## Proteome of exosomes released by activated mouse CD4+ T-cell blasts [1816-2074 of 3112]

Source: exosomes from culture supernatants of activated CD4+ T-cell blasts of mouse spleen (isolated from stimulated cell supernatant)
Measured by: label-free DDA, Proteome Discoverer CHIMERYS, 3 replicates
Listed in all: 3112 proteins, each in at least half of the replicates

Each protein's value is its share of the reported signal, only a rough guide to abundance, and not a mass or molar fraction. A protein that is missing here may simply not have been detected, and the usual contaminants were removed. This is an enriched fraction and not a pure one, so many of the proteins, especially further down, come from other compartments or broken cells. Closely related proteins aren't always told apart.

Pgrmc2 – Membrane-associated progesterone receptor component 2 | 12 ppm, annotated in: membrane and nucleus
Sec11c – Signal peptidase complex catalytic subunit SEC11C | 12 ppm, annotated in: endoplasmic reticulum
Cdan1 – Codanin-1 | 12 ppm, annotated in: cytoplasm and nucleus
Prim2 – DNA primase large subunit | 12 ppm
Uba6 – Ubiquitin-like modifier-activating enzyme 6 | 12 ppm
Pmm2 – Phosphomannomutase 2 | 12 ppm, annotated in: cytoplasm
Hcfc1 – Host cell factor 1 | 12 ppm, annotated in: nucleus and cytoplasm
Banf1 – Barrier-to-autointegration factor | 12 ppm, annotated in: nucleus and chromosome
Pepd – Xaa-Pro dipeptidase | 12 ppm
Rictor – Rapamycin-insensitive companion of mTOR | 12 ppm, annotated in: cell membrane and endoplasmic reticulum
Fkbp5 – Peptidyl-prolyl cis-trans isomerase FKBP5 | 12 ppm, annotated in: cytoplasm and nucleus
Tsfm – Elongation factor Ts, mitochondrial | 12 ppm, annotated in: mitochondrion
Psip1 – PC4 and SFRS1-interacting protein | 12 ppm, annotated in: nucleus
Tlr1 – Toll-like receptor 1 | 12 ppm, annotated in: cell membrane and cytoplasmic vesicle
Wbp11 – WW domain-binding protein 11 | 12 ppm, annotated in: nucleus and cytoplasm
Tnfrsf1b – Tumor necrosis factor receptor superfamily member 1B | 12 ppm, annotated in: membrane
Tecpr1 – Tectonin beta-propeller repeat-containing protein 1 | 11 ppm, annotated in: cytoplasmic vesicle and autophagosome membrane
Msra – Mitochondrial peptide methionine sulfoxide reductase | 11 ppm, annotated in: mitochondrion and cytoplasm
Wdr3 – WD repeat-containing protein 3 | 11 ppm, annotated in: nucleus and nucleolus
Dad1 – Dolichyl-diphosphooligosaccharide--protein glycosyltransferase subunit DAD1 | 11 ppm, annotated in: endoplasmic reticulum
Scfd1 – Sec1 family domain-containing protein 1 | 11 ppm, seen in 2 of 3, annotated in: cytoplasm and endoplasmic reticulum
Ppp3r1 – Calcineurin subunit B type 1 | 11 ppm, annotated in: cytoplasm and cytosol
Cit – Citron Rho-interacting kinase | 11 ppm, annotated in: cytoplasm
Thbs4 – Thrombospondin-4 | 11 ppm, annotated in: endoplasmic reticulum and sarcoplasmic reticulum
Il12rb1 – Interleukin-12 receptor subunit beta-1 | 11 ppm, annotated in: membrane
Eef1e1 – Eukaryotic translation elongation factor 1 epsilon-1 | 11 ppm, annotated in: cytoplasm and nucleus
Arl6ip1 – ADP-ribosylation factor-like protein 6-interacting protein 1 | 11 ppm, annotated in: endomembrane system and endoplasmic reticulum
Cog7 – Conserved oligomeric Golgi complex subunit 7 | 11 ppm, annotated in: Golgi
Actr10 – Actin-related protein 10 | 11 ppm, annotated in: cytoplasm and cytoskeleton
Dnmt3a – DNA (cytosine-5)-methyltransferase 3A | 11 ppm, annotated in: nucleus and chromosome
Dip2a – Disco-interacting protein 2 homolog A | 11 ppm, seen in 2 of 3, annotated in: cell membrane and mitochondrion
Lamtor1 – Ragulator complex protein LAMTOR1 | 11 ppm, annotated in: lysosome and late endosome membrane
Irf8 – Interferon regulatory factor 8 | 11 ppm, annotated in: nucleus and cytoplasm
Tbcd – Tubulin-specific chaperone D | 11 ppm, annotated in: cell junction and tight junction
Psph – Phosphoserine phosphatase | 11 ppm, annotated in: cytoplasm and cytosol
Scamp2 – Secretory carrier-associated membrane protein 2 | 11 ppm, seen in 2 of 3, annotated in: Golgi and recycling endosome membrane
Atp13a3 – Polyamine-transporting ATPase 13A3 | 11 ppm, annotated in: recycling endosome membrane and early endosome membrane
Dhx15 – ATP-dependent RNA helicase DHX15 | 11 ppm, annotated in: nucleus and nucleolus
Snx12 – Sorting nexin-12 | 11 ppm, annotated in: membrane
Arhgap15 – Rho GTPase-activating protein 15 | 11 ppm, annotated in: cytoplasm and membrane
G3bp1 – Ras GTPase-activating protein-binding protein 1 | 11 ppm, annotated in: cytoplasm and cytosol
Itih5 – Inter-alpha-trypsin inhibitor heavy chain H5 | 11 ppm, annotated in: secreted
Tbcb – Tubulin-folding cofactor B | 11 ppm, annotated in: cytoplasm and cytoskeleton
Tbl3 – Transducin beta-like protein 3 | 11 ppm, annotated in: nucleus and nucleolus
Wdr48 – WD repeat-containing protein 48 | 11 ppm, annotated in: nucleus and cytoplasm
Ggct – Gamma-glutamylcyclotransferase | 11 ppm
Spast – Spastin | 11 ppm, annotated in: membrane and endoplasmic reticulum
Dync1li1 – Cytoplasmic dynein 1 light intermediate chain 1 | 11 ppm, annotated in: cytoplasm and chromosome
Ipo9 – Importin-9 | 11 ppm, annotated in: cytoplasm and nucleus
H2az1 – Histone H2A.Z | 11 ppm, annotated in: nucleus and chromosome
Ap2s1 – AP-2 complex subunit sigma | 11 ppm, annotated in: cell membrane and membrane
Psmb8 – Proteasome subunit beta type-8 | 11 ppm, annotated in: cytoplasm and nucleus
Snx3 – Sorting nexin-3 | 11 ppm, annotated in: early endosome and cytoplasmic vesicle
Fam107b – Protein FAM107B | 11 ppm
Adpgk – ADP-dependent glucokinase | 11 ppm, annotated in: secreted
Taok1 – Serine/threonine-protein kinase TAO1 | 11 ppm, annotated in: cytoplasm
Sys1 – Protein SYS1 homolog | 11 ppm, annotated in: Golgi
Chuk – Inhibitor of nuclear factor kappa-B kinase subunit alpha | 11 ppm, annotated in: cytoplasm and nucleus
Crip1 – Cysteine-rich protein 1 | 11 ppm
Stxbp1 – Syntaxin-binding protein 1 | 11 ppm, annotated in: cytoplasm and cytosol
Rbpj – Recombining binding protein suppressor of hairless | 11 ppm, seen in 2 of 3, annotated in: nucleus and cytoplasm
P4ha1 – Prolyl 4-hydroxylase subunit alpha-1 | 11 ppm, annotated in: endoplasmic reticulum
Dcp1a – mRNA-decapping enzyme 1A | 11 ppm, annotated in: cytoplasm and p-body
Mlycd – Malonyl-CoA decarboxylase, mitochondrial | 11 ppm, seen in 2 of 3, annotated in: cytoplasm and mitochondrion
Aldh2 – Aldehyde dehydrogenase, mitochondrial | 11 ppm, annotated in: mitochondrion
Mettl13 – eEF1A lysine and N-terminal methyltransferase | 10 ppm, annotated in: cytoplasm and nucleus
Purb – Transcriptional regulator protein Pur-beta | 10 ppm, annotated in: nucleus
Pkn2 – Serine/threonine-protein kinase N2 | 10 ppm, annotated in: cytoplasm and nucleus
Cstb – Cystatin-B | 10 ppm, annotated in: cytoplasm
Slirp – SRA stem-loop-interacting RNA-binding protein, mitochondrial | 10 ppm, annotated in: mitochondrion and nucleus
Ptk2b – Protein-tyrosine kinase 2-beta | 10 ppm, annotated in: cytoplasm and perinuclear region
Pwp1 – Periodic tryptophan protein 1 homolog | 10 ppm, annotated in: nucleus and nucleolus
Ndufc2 – NADH dehydrogenase [ubiquinone] 1 subunit C2 | 10 ppm, annotated in: mitochondrion
Tanc1 – Protein TANC1 | 10 ppm, annotated in: postsynaptic density
Shoc2 – Leucine-rich repeat protein SHOC-2 | 10 ppm, annotated in: cytoplasm and nucleus
Mrto4 – mRNA turnover protein 4 homolog | 10 ppm, annotated in: nucleus and nucleolus
Scp2 – Sterol carrier protein 2 | 10 ppm, annotated in: cytoplasm and peroxisome
Map2k1 – Dual specificity mitogen-activated protein kinase kinase 1 | 10 ppm, annotated in: cytoplasm and cytoskeleton
Flii – Protein flightless-1 homolog | 10 ppm, annotated in: nucleus and cytoplasm
Aqr – RNA helicase aquarius | 10 ppm, annotated in: nucleus and nucleoplasm
Rfc4 – Replication factor C subunit 4 | 10 ppm, annotated in: nucleus
Vamp7 – Vesicle-associated membrane protein 7 | 10 ppm, annotated in: cytoplasmic vesicle and secretory vesicle membrane
Acaa1a – 3-ketoacyl-CoA thiolase A, peroxisomal | 10 ppm, annotated in: peroxisome
Myh14 – Myosin-14 | 10 ppm
Ccny – Cyclin-Y | 10 ppm, annotated in: cell membrane
Prrc2c – Protein PRRC2C | 10 ppm, annotated in: cytoplasm and stress granule
Smpd4 – Sphingomyelin phosphodiesterase 4 | 10 ppm, annotated in: endoplasmic reticulum and Golgi
Znrf2 – E3 ubiquitin-protein ligase ZNRF2 | 10 ppm, annotated in: endosome membrane and lysosome
U2surp – U2 snRNP-associated SURP motif-containing protein | 10 ppm, annotated in: nucleus
Pyhin1 – Pyrin and HIN domain-containing protein 1 | 10 ppm, annotated in: nucleus
Wdr82 – WD repeat-containing protein 82 | 10 ppm, annotated in: nucleus and chromosome
Extl3 – Exostosin-like 3 | 10 ppm, annotated in: endoplasmic reticulum and Golgi
Rbm22 – Pre-mRNA-splicing factor RBM22 | 10 ppm, annotated in: nucleus and cytoplasm
Ipo11 – Importin-11 | 9.9 ppm, annotated in: cytoplasm and nucleus
Crnkl1 – Crooked neck-like protein 1 | 9.9 ppm, annotated in: nucleus
Atp5f1c – ATP synthase F(1) complex subunit gamma, mitochondrial | 9.9 ppm, annotated in: mitochondrion
Fbln1 – Fibulin-1 | 9.8 ppm, annotated in: secreted and extracellular space
Ctla4 – Cytotoxic T-lymphocyte protein 4 | 9.8 ppm, annotated in: cell membrane
Chm – Rab proteins geranylgeranyltransferase component A 1 | 9.8 ppm, annotated in: cytoplasm and cytosol
Rint1 – RAD50-interacting protein 1 | 9.8 ppm, annotated in: cytoplasm and endoplasmic reticulum
Rdh11 – Retinol dehydrogenase 11 | 9.8 ppm, annotated in: endoplasmic reticulum
Tiprl – TIP41-like protein | 9.8 ppm, annotated in: cytoplasm
Srrm2 – Serine/arginine repetitive matrix protein 2 | 9.8 ppm, annotated in: nucleus
Nrp1 – Neuropilin-1 | 9.8 ppm, annotated in: mitochondrion and cell membrane
Lyrm4 – LYR motif-containing protein 4 | 9.7 ppm, annotated in: mitochondrion and nucleus
Vapa – Vesicle-associated membrane protein-associated protein A | 9.7 ppm, annotated in: endoplasmic reticulum and cell membrane
Cd1d1 – Antigen-presenting glycoprotein CD1d1 | 9.7 ppm, annotated in: cell membrane and endosome membrane
Evl – Ena/VASP-like protein | 9.7 ppm, annotated in: cytoplasm and cytoskeleton
Rpl38 – Large ribosomal subunit protein eL38 | 9.7 ppm, annotated in: cytoplasm
Zmpste24 – CAAX prenyl protease 1 homolog | 9.6 ppm, annotated in: endoplasmic reticulum and nucleus
Ncapd3 – Condensin-2 complex subunit D3 | 9.6 ppm, seen in 2 of 3, annotated in: nucleus
Chmp6 – Charged multivesicular body protein 6 | 9.6 ppm, seen in 2 of 3, annotated in: endomembrane system and endosome membrane
Cd86 – T-lymphocyte activation antigen CD86 | 9.5 ppm, annotated in: cell membrane
Gar1 – H/ACA ribonucleoprotein complex subunit 1 | 9.5 ppm, annotated in: nucleus and nucleolus
Mien1 – Migration and invasion enhancer 1 | 9.4 ppm, annotated in: cytoplasm and cytosol
Ap2a2 – AP-2 complex subunit alpha-2 | 9.4 ppm, annotated in: cell membrane and membrane
Sptlc2 – Serine palmitoyltransferase 2 | 9.4 ppm, annotated in: endoplasmic reticulum
Dlgap5 – Disks large-associated protein 5 | 9.4 ppm, annotated in: nucleus and cytoplasm
Denr – Density-regulated protein | 9.4 ppm, annotated in: cytoplasm
Frs2 – Fibroblast growth factor receptor substrate 2 | 9.3 ppm, annotated in: membrane
Hic2 – Hypermethylated in cancer 2 protein | 9.3 ppm, annotated in: nucleus
Fam78a – Protein FAM78A | 9.3 ppm
Fn1 – Fibronectin | 9.3 ppm, annotated in: secreted and extracellular space
Ldhb – L-lactate dehydrogenase B chain | 9.3 ppm, annotated in: cytoplasm and mitochondrion
Ado – 2-aminoethanethiol dioxygenase | 9.3 ppm, seen in 2 of 3
Sipa1l1 – Signal-induced proliferation-associated 1-like protein 1 | 9.2 ppm, annotated in: cytoplasm and cytoskeleton
Rnf20 – E3 ubiquitin-protein ligase BRE1A | 9.2 ppm, annotated in: nucleus
Dcun1d1 – DCN1-like protein 1 | 9.2 ppm, annotated in: nucleus and cytoplasm
Ctla2a – Protein CTLA-2-alpha | 9.2 ppm, seen in 2 of 3, annotated in: secreted
Cyb5r3 – NADH-cytochrome b5 reductase 3 | 9.1 ppm, annotated in: endoplasmic reticulum and mitochondrion
Cdc5l – Cell division cycle 5-like protein | 9.1 ppm, annotated in: nucleus and cytoplasm
Cars1 – Cysteine--tRNA ligase, cytoplasmic | 9.1 ppm, annotated in: cytoplasm
Sytl1 – Synaptotagmin-like protein 1 | 9.1 ppm, annotated in: endomembrane system and cell membrane
Gmds – GDP-mannose 4,6 dehydratase | 9 ppm
Ap3b1 – AP-3 complex subunit beta-1 | 9 ppm, annotated in: cytoplasmic vesicle and clathrin-coated vesicle membrane
Lancl2 – LanC-like protein 2 | 9 ppm, annotated in: nucleus and cytoplasm
Acot2 – Acyl-coenzyme A thioesterase 2, mitochondrial | 9 ppm, annotated in: mitochondrion
Gbp7 – Guanylate-binding protein 7 | 8.9 ppm, annotated in: cytoplasmic vesicle membrane
Tmx3 – Protein disulfide-isomerase TMX3 | 8.9 ppm, annotated in: endoplasmic reticulum
P2ry10 – Putative P2Y purinoceptor 10 | 8.9 ppm, annotated in: cell membrane
Farsb – Phenylalanine--tRNA ligase beta subunit | 8.9 ppm, seen in 2 of 3, annotated in: cytoplasm
Prorsd1 – Prolyl-tRNA synthetase associated domain-containing protein 1 | 8.8 ppm
Aacs – Acetoacetyl-CoA synthetase | 8.8 ppm, annotated in: cytoplasm and cytosol
Triobp – TRIO and F-actin-binding protein | 8.8 ppm, annotated in: nucleus and cytoplasm
Pold1 – DNA polymerase delta catalytic subunit | 8.8 ppm, annotated in: nucleus
Nmral1 – NmrA-like family domain-containing protein 1 | 8.8 ppm, annotated in: cytoplasm and perinuclear region
Ccdc88b – Coiled-coil domain-containing protein 88B | 8.7 ppm, annotated in: membrane and cytoplasm
Lmnb2 – Lamin-B2 | 8.7 ppm, annotated in: nucleus
Usp9x – Ubiquitin carboxyl-terminal hydrolase 9X | 8.7 ppm, annotated in: cytoplasm and cytosol
Psap – Prosaposin | 8.7 ppm, annotated in: secreted and lysosome
P04212 – T-cell receptor beta chain V region LB2 | 8.7 ppm, seen in 2 of 3
Tmem230 – Transmembrane protein 230 | 8.7 ppm, annotated in: membrane and cytoplasmic vesicle
Las1l – Ribosomal biogenesis protein LAS1L | 8.7 ppm, annotated in: nucleus and nucleolus
Hsd17b10 – 3-hydroxyacyl-CoA dehydrogenase type-2 | 8.7 ppm, annotated in: mitochondrion
Acsf2 – Medium-chain acyl-CoA ligase ACSF2, mitochondrial | 8.6 ppm, annotated in: mitochondrion
Dnajb1 – DnaJ homolog subfamily B member 1 | 8.6 ppm, annotated in: cytoplasm and nucleus
Ncln – BOS complex subunit NCLN | 8.6 ppm, annotated in: endoplasmic reticulum
Prc1 – Protein regulator of cytokinesis 1 | 8.6 ppm, annotated in: nucleus and cytoplasm
Unc45a – Protein unc-45 homolog A | 8.6 ppm, annotated in: cytoplasm and perinuclear region
Cisd1 – CDGSH iron-sulfur domain-containing protein 1 | 8.6 ppm, annotated in: mitochondrion
Ccnb2 – G2/mitotic-specific cyclin-B2 | 8.6 ppm, seen in 2 of 3
Fgr – Tyrosine-protein kinase Fgr | 8.6 ppm, annotated in: cell membrane and cell projection
Mcts1 – Malignant T-cell-amplified sequence 1 | 8.5 ppm, annotated in: cytoplasm
Rars2 – Probable arginine--tRNA ligase, mitochondrial | 8.5 ppm, annotated in: mitochondrion
Zyx – Zyxin | 8.5 ppm, annotated in: cytoplasm and cytoskeleton
Slc16a10 – Monocarboxylate transporter 10 | 8.5 ppm, annotated in: cell membrane and basolateral cell membrane
Ada – Adenosine deaminase | 8.5 ppm, annotated in: cell membrane and cell junction
Osbpl9 – Oxysterol-binding protein-related protein 9 | 8.5 ppm, annotated in: late endosome membrane and Golgi
Abca7 – ATP-binding cassette sub-family A member 7 | 8.5 ppm, annotated in: cell membrane and Golgi
Cactin – Splicing factor Cactin | 8.5 ppm, annotated in: nucleus and cytoplasm
Mtap – S-methyl-5'-thioadenosine phosphorylase | 8.4 ppm, annotated in: cytoplasm and nucleus
Pspc1 – Paraspeckle component 1 | 8.4 ppm, seen in 2 of 3, annotated in: nucleus and nucleolus
Sh3bgrl – Adapter Sh3bgrl | 8.3 ppm, annotated in: cytoplasm and cytosol
Utp18 – U3 small nucleolar RNA-associated protein 18 homolog | 8.3 ppm, annotated in: nucleus and nucleolus
Pgp – Glycerol-3-phosphate phosphatase | 8.3 ppm
Npc1 – NPC intracellular cholesterol transporter 1 | 8.3 ppm, annotated in: late endosome membrane and lysosome
Aldh16a1 – Aldehyde dehydrogenase family 16 member A1 | 8.3 ppm, seen in 2 of 3
Pip5k1c – Phosphatidylinositol 4-phosphate 5-kinase type-1 gamma | 8.3 ppm, annotated in: cell membrane and endomembrane system
Itpa – Inosine triphosphate pyrophosphatase | 8.3 ppm, annotated in: cytoplasm
Ik – Protein Red | 8.3 ppm, annotated in: nucleus and nucleoplasm
Nt5dc1 – 5'-nucleotidase domain-containing protein 1 | 8.3 ppm
Lgals3 – Galectin-3 | 8.2 ppm, annotated in: cytoplasm and nucleus
Lrrc59 – Leucine-rich repeat-containing protein 59 | 8.2 ppm, annotated in: microsome membrane and endoplasmic reticulum
Ergic3 – Endoplasmic reticulum-Golgi intermediate compartment protein 3 | 8.2 ppm, seen in 2 of 3, annotated in: endoplasmic reticulum and Golgi
Cul5 – Cullin-5 | 8.2 ppm, annotated in: nucleus
Ubr5 – E3 ubiquitin-protein ligase UBR5 | 8.2 ppm, annotated in: nucleus and cytoplasm
Gba1 – Lysosomal acid glucosylceramidase | 8.2 ppm, annotated in: lysosome
Acp1 – Low molecular weight phosphotyrosine protein phosphatase | 8.2 ppm, annotated in: cytoplasm
Acss1 – Acetyl-coenzyme A synthetase 2-like, mitochondrial | 8.2 ppm, annotated in: mitochondrion
Spr – Sepiapterin reductase | 8.2 ppm, annotated in: cytoplasm
Gramd4 – GRAM domain-containing protein 4 | 8.1 ppm, annotated in: mitochondrion and endoplasmic reticulum
Mbd3 – Methyl-CpG-binding domain protein 3 | 8.1 ppm, annotated in: nucleus and chromosome
Appl1 – DCC-interacting protein 13-alpha | 8.1 ppm, seen in 2 of 3, annotated in: early endosome membrane and nucleus
Gpr18 – N-arachidonyl glycine receptor | 8.1 ppm, seen in 2 of 3, annotated in: cell membrane and cytoplasmic vesicle membrane
Acadl – Long-chain specific acyl-CoA dehydrogenase, mitochondrial | 8.1 ppm, annotated in: mitochondrion
Trmt6 – tRNA (adenine(58)-N(1))-methyltransferase non-catalytic subunit TRM6 | 8.1 ppm, annotated in: nucleus
Klrk1 – NKG2-D type II integral membrane protein | 8 ppm, annotated in: cell membrane
Cst7 – Cystatin-F | 8 ppm, annotated in: secreted
Apex1 – DNA repair nuclease/redox regulator APEX1 | 8 ppm, annotated in: nucleus and nucleolus
Gmps – GMP synthase [glutamine-hydrolyzing] | 8 ppm, annotated in: cytoplasm and cytosol
Txnl4a – Thioredoxin-like protein 4A | 8 ppm, annotated in: nucleus
Vat1 – Synaptic vesicle membrane protein VAT-1 homolog | 8 ppm, annotated in: cytoplasm and mitochondrion
Rab27a – Ras-related protein Rab-27A | 8 ppm, annotated in: membrane and melanosome
Qars1 – Glutamine--tRNA ligase | 7.9 ppm, annotated in: cytoplasm and cytosol
Crmp1 – Dihydropyrimidinase-related protein 1 | 7.9 ppm, seen in 2 of 3, annotated in: cytoplasm and cytoskeleton
Tmem160 – Transmembrane protein 160 | 7.9 ppm, annotated in: mitochondrion
Kif4 – Chromosome-associated kinesin KIF4 | 7.9 ppm, annotated in: nucleus and chromosome
Anapc5 – Anaphase-promoting complex subunit 5 | 7.9 ppm, annotated in: nucleus and cytoplasm
Dennd4c – DENN domain-containing protein 4C | 7.9 ppm, annotated in: cytoplasmic vesicle membrane and cell membrane
Aak1 – AP2-associated protein kinase 1 | 7.9 ppm, annotated in: cell membrane and membrane
Slc39a6 – Zinc transporter ZIP6 | 7.9 ppm, annotated in: cell membrane and cell projection
Nck1 – SH2/SH3 adapter protein Nck1 | 7.9 ppm, annotated in: cytoplasm and endoplasmic reticulum
Arglu1 – Arginine and glutamate-rich protein 1 | 7.9 ppm, seen in 2 of 3, annotated in: nucleus and chromosome
L1cam – Neural cell adhesion molecule L1 | 7.8 ppm, annotated in: cell membrane and cell projection
Pmpca – Mitochondrial-processing peptidase subunit alpha | 7.8 ppm, annotated in: mitochondrion
Dpy19l1 – Protein C-mannosyl-transferase DPY19L1 | 7.8 ppm, seen in 2 of 3, annotated in: endoplasmic reticulum
Mapre2 – Microtubule-associated protein RP/EB family member 2 | 7.8 ppm, annotated in: cytoplasm and cytoskeleton
Tbl2 – Transducin beta-like protein 2 | 7.8 ppm
Ap1m1 – AP-1 complex subunit mu-1 | 7.8 ppm, annotated in: Golgi and cytoplasmic vesicle
Hdgf – Hepatoma-derived growth factor | 7.8 ppm, annotated in: nucleus and cytoplasm
Srr – Serine racemase | 7.7 ppm, seen in 2 of 3
Jak2 – Tyrosine-protein kinase JAK2 | 7.7 ppm, annotated in: endomembrane system and cytoplasm
Farsa – Phenylalanine--tRNA ligase alpha subunit | 7.7 ppm, annotated in: cytoplasm
Igsf3 – Immunoglobulin superfamily member 3 | 7.7 ppm, annotated in: membrane
Ppm1g – Protein phosphatase 1G | 7.7 ppm, annotated in: nucleus and membrane
Macf1 – Microtubule-actin cross-linking factor 1, isoforms 1/2/3/4 | 7.7 ppm, annotated in: cytoplasm and cytoskeleton
Utp20 – Small subunit processome component 20 homolog | 7.7 ppm, annotated in: nucleus and nucleolus
Edc4 – Enhancer of mRNA-decapping protein 4 | 7.7 ppm, annotated in: cytoplasm and p-body
Cbx3 – Chromobox protein homolog 3 | 7.6 ppm, annotated in: nucleus
Pex14 – Peroxisomal membrane protein PEX14 | 7.6 ppm, annotated in: peroxisome
Dnajc5 – DnaJ homolog subfamily C member 5 | 7.6 ppm, seen in 2 of 3, annotated in: cytoplasm and cytosol
Bcat1 – Branched-chain-amino-acid aminotransferase, cytosolic | 7.6 ppm, annotated in: cytoplasm
Tmem87a – Transmembrane protein 87A | 7.6 ppm, annotated in: cell membrane and Golgi
Stx6 – Syntaxin-6 | 7.6 ppm, annotated in: Golgi and recycling endosome membrane
Rap1gds1 – Rap1 GTPase-GDP dissociation stimulator 1 | 7.5 ppm, annotated in: cytoplasm and cytosol
Cpne2 – Copine-2 | 7.5 ppm, annotated in: cytoplasm and nucleus
Psme4 – Proteasome activator complex subunit 4 | 7.5 ppm, seen in 2 of 3, annotated in: cytoplasm and cytosol
Abhd16a – Phosphatidylserine lipase ABHD16A | 7.5 ppm, annotated in: membrane
Usp25 – Ubiquitin carboxyl-terminal hydrolase 25 | 7.5 ppm, annotated in: cytoplasm and nucleus
Rabl3 – Rab-like protein 3 | 7.5 ppm
Nomo1 – BOS complex subunit NOMO1 | 7.5 ppm, annotated in: endoplasmic reticulum
Epn1 – Epsin-1 | 7.5 ppm, annotated in: cytoplasm and cell membrane
Rfc2 – Replication factor C subunit 2 | 7.5 ppm, annotated in: nucleus
Nt5c3b – 7-methylguanosine phosphate-specific 5'-nucleotidase | 7.4 ppm, annotated in: cytoplasm
Traf3 – TNF receptor-associated factor 3 | 7.4 ppm, annotated in: cytoplasm and endosome
Ttll12 – Tubulin--tyrosine ligase-like protein 12 | 7.4 ppm, annotated in: cytoplasm and midbody
Ap1g2 – AP-1 complex subunit gamma-like 2 | 7.4 ppm, annotated in: Golgi and cytoplasmic vesicle membrane
Cybc1 – Cytochrome b-245 chaperone 1 | 7.4 ppm, annotated in: endoplasmic reticulum
Uqcrb – Cytochrome b-c1 complex subunit 7 | 7.4 ppm, annotated in: mitochondrion
Psmd5 – 26S proteasome non-ATPase regulatory subunit 5 | 7.3 ppm
Hspa14 – Heat shock 70 kDa protein 14 | 7.3 ppm, annotated in: cytoplasm and cytosol
Nup155 – Nuclear pore complex protein Nup155 | 7.3 ppm, seen in 2 of 3, annotated in: nucleus and nuclear pore complex
Diaph2 – Protein diaphanous homolog 2 | 7.3 ppm
Dok2 – Docking protein 2 | 7.2 ppm
Lonp1 – Lon protease homolog, mitochondrial | 7.2 ppm, seen in 2 of 3, annotated in: mitochondrion
Tbc1d10b – TBC1 domain family member 10B | 7.2 ppm, annotated in: cytoplasm
Cops7b – COP9 signalosome complex subunit 7b | 7.2 ppm, annotated in: cytoplasm and nucleus
Kif2a – Kinesin-like protein KIF2A | 7.2 ppm, annotated in: cytoplasm and cytoskeleton
Ubash3b – Ubiquitin-associated and SH3 domain-containing protein B | 7.2 ppm, annotated in: cytoplasm and nucleus